Putative pectin methylesterase inhibitor (grip28), Vitis vinifera

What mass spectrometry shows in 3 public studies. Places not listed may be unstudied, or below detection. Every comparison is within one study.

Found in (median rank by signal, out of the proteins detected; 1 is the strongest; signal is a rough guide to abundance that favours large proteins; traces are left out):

- berry skin (Vitis vinifera with Vitis berlandieri with Vitis riparia) — #33 of 1000 (1 study)
- berry skin — #46 of 1000 (1 study)
- berry skin (Vitis vinifera with Vitis labrusca) — #140 of 820 (1 study)
- leaf petiole — #1700 of 3900 (1 study)
- leaf petiole (Vitis vinifera with Grapevine red blotch virus) — #1700 of 4000 (1 study)

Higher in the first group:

- veraison vs pre-veraison, in berry mesocarp of Niagara Rosada grapevine: 26x (n=3)
- post-veraison vs pre-veraison, in berry mesocarp of Niagara Rosada grapevine: 15x (n=3)

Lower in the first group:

- post-veraison vs veraison, in berry mesocarp of Niagara Rosada grapevine: 1.7x (n=3)